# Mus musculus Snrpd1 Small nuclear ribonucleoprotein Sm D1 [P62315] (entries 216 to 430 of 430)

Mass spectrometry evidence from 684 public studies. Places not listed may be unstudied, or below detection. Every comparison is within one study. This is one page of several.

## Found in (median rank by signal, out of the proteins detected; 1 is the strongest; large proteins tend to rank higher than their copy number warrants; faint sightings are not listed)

• embryo [no. 1600 of 5400 (2 studies, 920 to 2300)]
• right atrium [no. 1600 of 5500 (1 study)]
• calvaria [no. 1500 of 4600 (1 study)]
• pancreatic islets [no. 1700 of 5900 (5 studies, 700 to 2400)]
• ear dermis [no. 980 of 2000 (1 study)]
• activated CD4+ T cells [no. 1500 of 4600 (2 studies, 1400 to 1600)]
• brain endothelial cells [no. 1500 of 4300 (5 studies, 380 to 2000)]
• lung tumor-derived cells [no. 960 of 1800 (1 study)]
• bronchoalveolar lavage fluid [no. 740 of 1100 (1 study)]
• hepatoma cells [no. 2100 of 8600 (1 study)]
• subcutaneous white adipose tissue [no. 1800 of 6100 (3 studies, 1400 to 2500)]
• left atrium [no. 1700 of 5500 (1 study)]
• cerebral cortex [no. 1900 of 6600 (9 studies, middle half 1300 to 2900)]
• naive CD4+ T cells [no. 1400 of 3500 (4 studies, 320 to 2600)]
• epididymal white adipose tissue [no. 1700 of 5500 (4 studies, 1300 to 3100)]
• intestine [no. 2100 of 7600 (3 studies, 1200 to 2200)]
• cecal submucosal edema [no. 1100 of 2100 (1 study)]
• hippocampal neurons [no. 2100 of 7300 (2 studies, 780 to 3400)]
• hepatocytes [no. 1700 of 4900 (4 studies, 400 to 4800)]
• nucleus pulposus [no. 1600 of 4300 (1 study)]
• spinal cord neural stem cells [no. 1800 of 5400 (1 study)]
• lens [no. 1400 of 3200 (1 study)]
• pancreatic epithelial cells [no. 1800 of 5400 (1 study)]
• frontal cortex [no. 1900 of 5400 (2 studies, 1200 to 2600)]
• tendon [no. 1400 of 3000 (2 studies, 540 to 2200)]
• liver-recruited macrophages [no. 1700 of 4600 (1 study)]
• kidney [no. 1800 of 5200 (24 studies, middle half 1200 to 2100)]
• hippocampus [no. 1800 of 4800 (26 studies, middle half 1500 to 2300)]
• brain [no. 1900 of 5400 (33 studies, middle half 1400 to 3400)]
• neocortex [no. 1900 of 5100 (1 study)]
• Purkinje cells [no. 1300 of 2600 (1 study)]
• cortico-hippocampal neurons [no. 1600 of 3800 (1 study)]
• medial prefrontal cortex [no. 1300 of 2400 (1 study)]
• TtT/GF cells [no. 1200 of 2000 (1 study)]
• bEnd.3 cells [no. 2000 of 5300 (2 studies, 1600 to 2400)]
• 1-cell embryo [no. 1100 of 1500 (1 study)]
• prostate [no. 1500 of 3100 (2 studies, 1500 to 1600)]
• reprogrammed hepatocytes [no. 1700 of 3800 (1 study)]
• liver [no. 2000 of 5200 (66 studies, middle half 1400 to 2500)]
• heart infarct border zone [no. 1500 of 2900 (1 study)]
• Hoxb8-FL cells [no. 1400 of 2600 (1 study)]
• superior mesenteric artery [no. 1400 of 2400 (1 study)]
• hypothalamus [no. 2300 of 6700 (4 studies, 1700 to 3500)]
• heart [no. 1900 of 4600 (17 studies, middle half 1500 to 2700)]
• alveolar type 2 cells [no. 1800 of 3700 (1 study)]
• full-grown oocytes [no. 1700 of 3400 (1 study)]
• soleus muscle [no. 2100 of 4900 (4 studies, 1600 to 2700)]
• muscle satellite cells [no. 1500 of 2700 (1 study)]
• gonadal white adipocytes [no. 2600 of 7600 (1 study)]
• MPC3 cells [no. 1500 of 2500 (1 study)]
• kidney abscess (Mus musculus with Staphylococcus aureus) [no. 1400 of 2100 (1 study)]
• skeletal muscle [no. 2100 of 4600 (5 studies, 1500 to 3100)]
• synovial fluid cells [no. 1700 of 3100 (1 study)]
• MII oocytes [no. 2300 of 5200 (2 studies, 2200 to 2300)]
• 2-cell embryo [no. 1500 of 2200 (1 study)]
• corpus callosum [no. 2200 of 5100 (2 studies, 2200 to 2300)]
• fibroblasts [no. 2500 of 6400 (2 studies, 450 to 4600)]
• forebrain [no. 2200 of 4700 (2 studies, 990 to 3400)]
• lung tumor [no. 2300 of 5000 (2 studies, 2200 to 2300)]
• Paneth cells [no. 2200 of 4600 (1 study)]
• blood basophils [no. 2000 of 3700 (1 study)]
• mast cells [no. 2600 of 6600 (1 study)]
• late 2-cell embryo [no. 2400 of 5200 (2 studies, 1900 to 2900)]
• pericytes [no. 2300 of 5000 (1 study)]
• right ventricle [no. 2400 of 5100 (1 study)]
• cortex [no. 1900 of 3400 (2 studies, 1200 to 2700)]
• forearm bone [no. 2700 of 6400 (1 study)]
• Paneth cells (Mus musculus with Salmonella enterica) [no. 2300 of 4600 (1 study)]
• heart left ventricle [no. 2400 of 5000 (3 studies, 1600 to 3100)]
• colon epithelial cells [no. 2400 of 4700 (5 studies, 630 to 4100)]
• left ventricle [no. 2500 of 5100 (2 studies, 1900 to 3000)]
• late 1-cell embryo [no. 2500 of 5200 (2 studies, 2100 to 2900)]
• kidney tubules [no. 2700 of 6100 (2 studies, 2600 to 2800)]
• embryo head [no. 3000 of 7400 (1 study)]
• gastrocnemius muscle [no. 2300 of 4300 (2 studies, 2200 to 2500)]
• pelvis [no. 2800 of 6100 (1 study)]
• spinal cord stem cell cultures [no. 2500 of 4900 (1 study)]
• colon epithelium (Mus musculus with Citrobacter rodentium) [no. 2900 of 6300 (1 study)]
• astrocytes [no. 3100 of 6800 (2 studies, 1800 to 4400)]
• diaphragm [no. 3000 of 6100 (1 study)]
• cardiomyocytes [no. 3100 of 5800 (2 studies, 2000 to 4100)]
• liver sinusoidal endothelial cells [no. 3400 of 6500 (1 study)]
• lung fibroblasts [no. 3600 of 7100 (1 study)]
• gastric epithelial cells [no. 2800 of 4400 (1 study)]
• nucleus accumbens [no. 3200 of 5400 (1 study)]
• femur [no. 3600 of 6200 (1 study)]
• lymph node T cells [no. 3900 of 7000 (1 study)]
• B16-F10 cells [no. 4600 of 7400 (1 study)]
• thalamus [no. 5300 of 8800 (1 study)]
• ML-1 cells [no. 4800 of 7000 (1 study)]

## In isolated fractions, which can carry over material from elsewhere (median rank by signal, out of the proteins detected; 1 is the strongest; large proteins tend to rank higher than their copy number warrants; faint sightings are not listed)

• embryonic stem cells, acid-extracted histones [no. 23 of 1200 (1 study)]
• embryonic stem cells, nucleus [no. 70 of 5400 (2 studies, 55 to 85)]
• testis, extracellular vesicles [no. 23 of 500 (1 study)]
• pachytene/diplotene/diakinesis spermatocytes, chromatin [no. 79 of 2000 (1 study)]
• liver, pericentric heterochromatin [no. 89 of 2100 (1 study)]
• embryonic stem cells, nuclear extract [no. 120 of 3200 (2 studies, 110 to 130)]
• liver, nucleus [no. 120 of 2800 (1 study)]
• brain, pericentric heterochromatin [no. 130 of 2800 (1 study)]
• brain, nucleus [no. 160 of 3100 (1 study)]
• pluripotent stem cells, chromatin [no. 260 of 5600 (1 study)]
• leptotene/zygotene spermatocytes, chromatin [no. 150 of 1700 (1 study)]
• brain microvessels, microvascular fragments [no. 360 of 9100 (1 study)]
• Neuro-2a cells, insoluble fraction [no. 120 of 800 (1 study)]
• cortical cultures, culture medium [no. 220 of 2500 (1 study)]
• cortical cultures, culture medium (Mus musculus with Human alphaherpesvirus 1) [no. 250 of 2600 (1 study)]
• small intestinal epithelial cells, membranes [no. 420 of 6400 (1 study)]
• C2C12 cells, nucleus [no. 430 of 5800 (1 study)]
• pancreas, soluble fraction [no. 360 of 4000 (1 study)]
• cortical neuron soma, soma [no. 430 of 5800 (1 study)]
• bone marrow, cytoplasm [no. 490 of 7300 (1 study)]
• Matrigel, extracellular matrix [no. 120 of 460 (1 study)]
• J774 macrophages, light membranes [no. 330 of 3100 (1 study)]
• Neuro-2a cells, soluble fraction [no. 230 of 1300 (1 study)]
• embryonic fibroblasts, culture medium [no. 210 of 1000 (1 study)]
• bone marrow, membranes [no. 620 of 8500 (1 study)]
• neocortex, 80S ribosomes [no. 330 of 2200 (1 study)]
• embryonic stem cells, chromatin [no. 440 of 3500 (5 studies, 93 to 630)]
• mesothelial cells, membranes [no. 580 of 6000 (1 study)]
• induced regulatory T cells, cell surface [no. 370 of 2400 (1 study)]
• retina outer nuclear layer, outer nuclear layer [no. 430 of 3200 (1 study)]
• dental epithelium, nucleus [no. 350 of 2000 (1 study)]
• early differentiated embryonic stem cells, chromatin [no. 520 of 4200 (1 study)]
• hepatic stellate cells, membranes [no. 510 of 3900 (1 study)]
• cancer-associated fibroblasts, culture medium [no. 500 of 3400 (1 study)]
• embryonic fibroblasts, chromatin gradient fraction 4 [no. 380 of 1900 (1 study)]
• iKras PDAC cells, OOPS organic phase [no. 490 of 2800 (1 study)]
• embryonic fibroblasts, chromatin gradient fraction 2 [no. 420 of 1900 (1 study)]
• embryonic stem cells, cytosol [no. 550 of 3300 (1 study)]
• frontal cortex, synaptosomes [no. 530 of 3000 (1 study)]
• bone marrow neutrophils, neutrophil extracellular traps [no. 660 of 4600 (1 study)]
• bone marrow neutrophils, neutrophil extracellular traps (Mus musculus with SFTS virus) [no. 640 of 4200 (1 study)]
• Engelbreth-Holm-Swarm sarcoma, extracellular matrix [no. 410 of 1600 (1 study)]
• liver, nuclear extract [no. 900 of 6500 (1 study)]
• epiblast stem cells, chromatin [no. 710 of 4000 (1 study)]
• iKras PDAC cells, RNA-bound proteins (OOPS interface) [no. 530 of 2200 (1 study)]
• lung, nuclear extract [no. 1100 of 7400 (1 study)]
• kidney, nuclear extract [no. 1100 of 7200 (1 study)]
• stem cells, chromatin [no. 920 of 4300 (1 study)]
• SCLC cells, extracellular vesicles [no. 680 of 2300 (1 study)]
• tail tendon, soluble fraction [no. 740 of 2600 (1 study)]
• retina, membranes [no. 960 of 4200 (1 study)]
• T-cell blasts, exosomes [no. 890 of 3500 (1 study)]
• small intestinal epithelial cells, cytosol [no. 1100 of 4900 (1 study)]
• mesothelial cells, cytosol [no. 1000 of 4200 (1 study)]
• gonadal white adipocytes, culture medium [no. 1400 of 6900 (1 study)]
• liver, membranes [no. 1000 of 3500 (1 study)]
• cerebral cortex, cytosol [no. 1700 of 8200 (1 study)]
• inferior colliculus, synaptosome-enriched P2 fraction [no. 1300 of 4700 (1 study)]
• cortical neuron neurites, neurites [no. 1300 of 4500 (1 study)]
• hippocampus, cytosol [no. 1800 of 7800 (1 study)]

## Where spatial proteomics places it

• nucleus, non-chromatin [E14TG2a cells]
• nucleus [liver]

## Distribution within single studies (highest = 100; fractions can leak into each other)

• blastocyst 100, morula 36, 1-cell embryo 25, metaphase II oocytes 19, down to germinal vesicle oocytes 13
• right atrium 100, left atrium 95, left ventricle 69, right ventricle 43
• thymus 100, spleen 75, lung 26
• blastocyst 100, morula 58, 8-cell embryo 38, MII oocytes 35, down to late 1-cell embryo 22
• microglia 100, cultured microglia 66, BV-2 cells 42
• bone marrow 100, small intestine 99, spleen 78, large intestine 70, down to skeletal muscle 23
• paw skin 100, dorsal root ganglion 43, dorsal spinal cord 34, sciatic nerve 13
• fractions of neural stem cells: nucleus 100, cytosol 40, whole 36
• fractions of 4T1 cells: large extracellular vesicles 100, 2800 g pellet 92, small extracellular vesicles 81, blebbisomes 34, down to motile vesicles 26

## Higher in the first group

• secreted proteins in concentrated culture supernatant of mouse 9091 pancreatic cancer cells | trametinib plus nintedanib (3 days) vs untreated | 1.8x (n=3)
• secreted proteins in concentrated culture supernatant of mouse 9091 pancreatic cancer cells | trametinib plus nintedanib (7 days) vs untreated | 2.1x (n=3)
• blastocysts from C57BL/6J female x PWK/PhJ male mice, cultured in vitro from 8-cell embryos vs full-grown oocytes of C57BL/6J female mice | blastocyst vs full-grown oocyte | 3.4x (n=2)
• CD8+ T cells from mouse spleen expanded ex vivo | CpG ODN 1668 vs vehicle control | 1.7x (n=5)
• cerebral cortex of 10-day-old mice | Pex2 knockout vs control | 2.3x (n=5)
• decellularized extracellular matrix of colon from mice | DSS colitis day 10 vs healthy | 2x (n=5)
• epididymal visceral white adipose tissue of mice | 8 weeks high-fat diet vs 8 weeks regular chow | 2.2x (n=5)
• epididymal visceral white adipose tissue of mice | 4 weeks high-fat diet then 4 weeks chow vs 8 weeks regular chow | 2.1x (n=5)
• kidney of adult mice | unilateral ureteral obstruction vs sham operation | 2x (n=5)
• mitochondria isolated from liver of adult C3H/HeJ mice | DEN-induced tumor vs saline-treated liver | 2.6x (n=8)
• mouse oocytes and pre-implantation embryos, zona pellucida removed | morula vs 8-cell embryo | quantified only in Morula (n=2)
• mouse NIH-3T3 fibroblasts | valinomycin with oleic acid vs valinomycin alone | 4.9x (n=3)

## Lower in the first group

• B cells purified from lymph nodes of adult C57BL/6 mice | anti-CD40 + IL-4 (40 h) vs naive | 1.7x (n=3)
• B cells purified from lymph nodes of adult C57BL/6 mice | anti-IgM + IL-4 (40 h) vs naive | 1.5x (n=3)
• brain of C57BL/6J mice | 4 weeks vs 1 week of age | 1.5x (n=9)
• kidney of C57BL/6J mice | 4 weeks vs 1 week of age | 1.6x (n=10)
• mouse oocytes and preimplantation embryos | late 1-cell embryo vs MII oocyte | 1.5x (n=3)
• quiescent primary lung fibroblasts from mice, grown to confluence in culture | 32 °C vs 37 °C, both in 350 mOsm/l medium | 1.4x (n=2)
• SILAC heavy-labelled mouse MIN6 insulinoma cells | lean-mouse adipocyte EVs (SEC) vs vehicle | 1.5x (n=4)
• mouse NIH-3T3 fibroblasts | valinomycin vs vehicle | 2.6x (n=3)
• oocytes isolated from mouse ovaries | postnatal day 15 vs day 10 | 1.6x (n=6)
• mouse RAW264.7 macrophage cells | heat stress vs control | 1.7x (n=3)

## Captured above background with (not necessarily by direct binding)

• anti-GFP pull-downs from mouse CAD cells | IRSp53-GFP pull-down vs GFP alone, both untreated | quantified only in IRSp53 untreated (n=5)
• affinity pull-downs from cultured mouse cells | FUS pull-down vs control pull-down | 18x (n=4)
• streptavidin pull-downs of EdU-labelled DNA-bound proteins from murine polyomavirus-infected C57 mouse embryonic fibroblasts | EdU pulse-chase (2 h) vs DMSO control with 2 h chase | 3.9x (n=5)
• anti-FLAG pull-downs from crosslinked chromatin of mouse embryonic stem cells | wild-type Morc3-3xFLAG rescue pull-down vs untagged control pull-down | quantified only in Morc3 wt rescue (n=3)
• anti-FLAG immunoprecipitates from mouse embryonic stem cells | tagged Ago2 pull-down vs untagged control | 2x (n=3)
• streptavidin pull-downs from mouse embryonic stem cells | mTurbo-RBM7 (10 min biotin) vs untagged cells (10 min biotin) | 12x (n=3)
• ChIP pull-downs of crosslinked chromatin from mouse liver | TRF2 ChIP vs IgG ChIP | 9.5x (n=4)
• biotin-treated BioID pull-downs from mouse MS1 endothelial cells | p60-AmotL2 BioID vs empty vector BioID, both with biotin | quantified only in p60-AmotL2 (n=3)
• lysates of differentiated mouse Neuro-2a cells | NET RNA probe pull-down vs FLUC RNA probe pull-down | 3.8x (n=4)
• streptavidin pull-downs with biotinylated RNA oligonucleotides from lysate of mouse NSC-34 cells | Biotin-pd7SK pull-down vs scrambled Biotin-scr control | 4x (n=3)
• nucleic acid affinity pull-downs from lysates of mouse RAW 264.7 macrophages | 5' triphosphate ssRNA vs 5' hydroxyl ssRNA | 8.2x (n=4)
• nucleic acid affinity pull-downs from lysates of mouse RAW 264.7 macrophages | 5' cap ssRNA vs 5' hydroxyl ssRNA | 150x (n=4)
• nucleic acid affinity pull-downs from lysates of mouse RAW 264.7 macrophages | 5' cap0 ssRNA vs 5' hydroxyl ssRNA | 360x (n=4)
• nucleic acid affinity pull-downs from lysates of mouse RAW 264.7 macrophages | 5' cap1 ssRNA vs 5' hydroxyl ssRNA | 430x (n=4)
• nucleic acid affinity pull-downs from lysates of mouse RAW 264.7 macrophages | 5' cap0 dsRNA vs 5' hydroxyl dsRNA | 61x (n=4)

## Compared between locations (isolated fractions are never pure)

• extracellular vesicles from mouse 4T1 breast cancer cells | MoVes vs small EVs | 2.7x lower (n=3)
• extracellular vesicles from mouse 4T1 breast cancer cells | MoVes vs large EVs | 4.2x lower (n=3)
• Mus musculus | brain capillary fraction vs whole brain lysate | 2.3x higher (n=4)
• Mus musculus | isolated brain endothelial cells vs full brain tissue | 2.6x higher (n=4)
• Mus musculus synaptic membranes | cerebellum vs hippocampus, males | 2.9x higher (n=4)
• Mus musculus | GFP-positive interneurons vs GFP-negative cells, both from sham mice | 2x lower (n=6)
• Mus musculus | dentate gyrus granule cells vs CA pyramidal cells | 2.5x higher (n=2)
• fractions of E14 mouse embryonic stem cells | nuclear extract vs cytosolic fraction | 3.9x higher (n=2)
• Mus musculus nuclear extract | lung vs liver, ZT7 | 2.9x lower (n=3)
• mouse neural stem cells | nucleus vs whole cell input | 2.7x higher (n=4)
• mouse neural stem cells | nucleus vs cytosol | 2.3x higher (n=4)
• Mus musculus | outer nuclear layer vs photoreceptor segments, in control mice | 8.4x higher (n=6)
• heart tissue of mice | right atrium vs right ventricle | 2.3x higher (n=3)
• Mus musculus T-cell blasts | TIS vs parental cell lysate | 3.9x lower (n=3)
• Mus musculus T-cell blasts | exosomes vs parental cell lysate | 6.4x lower (n=3)
• Mus musculus T-cell blasts | TIS vs parental cell lysate | 2.3x lower (n=3)
• Mus musculus T-cell blasts | exosomes vs parental cell lysate | 2.2x lower (n=3)